## Protein phosphatase 1 regulatory subunit 37 (Ppp1r37), Mus musculus

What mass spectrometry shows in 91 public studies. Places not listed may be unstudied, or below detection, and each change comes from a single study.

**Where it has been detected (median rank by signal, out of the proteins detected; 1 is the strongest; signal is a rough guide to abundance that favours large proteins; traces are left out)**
- primary neurons  no. 500 of 9200 (1 study)
- B16 cells  no. 2800 of 5600 (1 study)
- pancreatic islets  no. 3500 of 8400 (3 studies, 2300 to 3900)
- submandibular gland  no. 2400 of 3900 (1 study)
- striatum  no. 3300 of 7000 (2 studies, 3000 to 3600)
- cerebral cortex  no. 3300 of 6800 (3 studies, 3300 to 3800)
- sublingual gland  no. 2700 of 3900 (1 study)
- kidney  no. 4100 of 8600 (2 studies, 3400 to 4900)
- B16-F10 cells  no. 3800 of 7400 (1 study)
- brown adipose tissue  no. 3700 of 6600 (2 studies, 2500 to 4800)
- hippocampus  no. 3900 of 7300 (3 studies, 3500 to 5000)
- microglia  no. 4100 of 7800 (2 studies, 4000 to 4200)
- cortical neurons  no. 4300 of 8600 (1 study)
- MIN6 cells  no. 4200 of 8300 (1 study)
- heart left ventricle  no. 3300 of 5000 (3 studies, 2100 to 3500)
- colon epithelial cells  no. 4200 of 7700 (1 study)
- brain  no. 4000 of 6900 (10 studies, middle half 3700 to 4600)
- round spermatids  no. 4000 of 7000 (1 study)
- mini-oocytes  no. 3800 of 6000 (1 study)
- dorsal root ganglion  no. 4600 of 8800 (2 studies, 4000 to 5300)
- diaphragm  no. 3900 of 6100 (1 study)
- ML-1 cells  no. 4200 of 7000 (1 study)
- thalamus  no. 4800 of 8800 (1 study)
- colon  no. 4700 of 8200 (2 studies, 3500 to 5800)
- cortical astrocytes  no. 4200 of 6500 (1 study)
- glomeruli  no. 5100 of 9700 (1 study)
- intestinal epithelial cells  no. 4500 of 7300 (1 study)
- prefrontal cortex  no. 4200 of 6300 (2 studies, 3900 to 4500)
- NIH-3T3 cells  no. 3900 of 5700 (1 study)
- spinal cord stem cell cultures  no. 4700 of 7700 (1 study)
- subcutaneous adipose tissue  no. 5100 of 8700 (1 study)
- MH22a cells  no. 4300 of 6300 (1 study)
- N9 microglia  no. 4400 of 6300 (1 study)
- pancreas  no. 4700 of 7400 (2 studies, 4700 to 4800)
- visceral adipose tissue  no. 5100 of 8700 (1 study)
- liver  no. 4900 of 7900 (9 studies, middle half 4800 to 5200)
- mast cells  no. 4500 of 6600 (1 study)
- embryonic fibroblasts  no. 5000 of 8000 (6 studies, 3300 to 5900)
- ovary  no. 5000 of 7900 (1 study)
- large intestine  no. 4900 of 7300 (1 study)
- podocytes  no. 5000 of 7400 (1 study)
- lung fibroblasts  no. 4900 of 7100 (1 study)
- thoracic aorta  no. 5300 of 7900 (1 study)
- blood progenitor cells  no. 5400 of 8300 (1 study)
- bone marrow-derived macrophages  no. 5300 of 8000 (2 studies)
- hippocampal neurons  no. 5300 of 8000 (1 study)
- neuroblastoma tumor  no. 5500 of 8200 (2 studies, 4000 to 7000)
- lung  no. 5600 of 8000 (2 studies, 4300 to 6800)
- spinal cord macrophages  no. 5700 of 8400 (1 study)
- kidney glomerulus  no. 6000 of 8800 (1 study)

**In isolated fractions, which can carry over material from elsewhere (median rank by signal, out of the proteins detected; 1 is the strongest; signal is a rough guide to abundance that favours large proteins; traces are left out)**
- cerebral cortex, cytosol  no. 1700 of 8200 (1 study)
- hippocampus, cytosol  no. 2100 of 7800 (1 study)

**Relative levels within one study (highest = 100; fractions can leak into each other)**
- paw skin 100, dorsal root ganglion 15, dorsal spinal cord 9

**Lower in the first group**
- DSS colitis day 80 vs healthy — decellularized extracellular matrix of colon from mice — 1.7-fold (n=5)
- Lrrc58 siRNA B vs scramble siRNA — primary hepatocytes isolated from mouse liver, cultured — 1.4-fold (n=5)
- IgE and IL-33 vs untreated — cultured primary mouse mast cells — 1.7-fold (n=4)
- 4 weeks vs 1 week of age — spleen of C57BL/6J mice — 1.5-fold (n=10)

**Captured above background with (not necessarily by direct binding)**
- microcystin-LR beads vs empty beads, double knockout cells — microcystin-LR bead pull-downs from mouse embryonic fibroblasts — 3.3-fold (n=3)
- Anxa1-Cre APEX2 pull-down vs Cre-negative control, Lrrk2 G2019S vehicle — streptavidin pull-downs of APEX2-biotinylated proteins from the striatum of adult mice with Anxa1-Cre-targeted dopamine axons — quantified only in G2019S vehicle (n=3)
- Anxa1-Cre APEX2 pull-down vs Cre-negative control, Lrrk2 G2019S vehicle — streptavidin pull-downs of APEX2-biotinylated proteins from the substantia nigra pars compacta of adult mice with Anxa1-Cre-targeted dopamine neurons — quantified only in G2019S vehicle (n=3)

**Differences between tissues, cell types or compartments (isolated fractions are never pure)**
- kidney vs brain — Mus musculus — 1.6-fold lower (n=2)
- liver vs brain — Mus musculus — 1.5-fold lower (n=2)
- lung vs liver, ZT7 — Mus musculus nuclear extract — 2-fold higher (n=3)

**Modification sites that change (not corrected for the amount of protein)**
- S573 phosphorylation (Q8BKR5): high KCl (56 mM, 5 min) vs low KCl (5.6 mM, 5 min) — cultured hippocampal neurons from mouse embryos (DIV21) — 2-fold lower (n=4)
- S583 phosphorylation (Q8BKR5): high KCl (56 mM, 5 min) vs low KCl (5.6 mM, 5 min) — cultured hippocampal neurons from mouse embryos (DIV21) — 2-fold lower (n=4)
- T575 phosphorylation (Q8BKR5): insulin (100 nM, 10 min) vs no insulin, in antimycin A-treated cells — mouse 3T3-L1 adipocytes differentiated in culture — 2.2-fold higher (n=4)
- T575 phosphorylation (Q8BKR5): chronic insulin vs untreated, both insulin-stimulated — mouse 3T3-L1 adipocytes differentiated in culture — 5-fold lower (n=4)